**TEX264 Testis expressed 264, Canis lupus**

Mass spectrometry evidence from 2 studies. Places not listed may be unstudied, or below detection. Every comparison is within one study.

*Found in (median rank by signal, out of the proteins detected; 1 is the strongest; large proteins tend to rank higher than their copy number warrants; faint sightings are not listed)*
  endothelial colony-forming cells; no. 3400 of 7200 (1 study)

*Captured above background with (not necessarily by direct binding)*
  anti-GFP pull-downs from MDCK-C7 cells expressing tagged human claudins or GFP | claudin 10b pull-down vs GFP alone | 2.3x (n=4)
  anti-GFP pull-downs from MDCK-C7 cells expressing tagged human claudins or GFP | claudin 12 pull-down vs GFP alone | 3.1x (n=4)
  anti-GFP pull-downs from MDCK-C7 cells expressing tagged human claudins or GFP | claudin 15 pull-down vs GFP alone | 3x (n=4)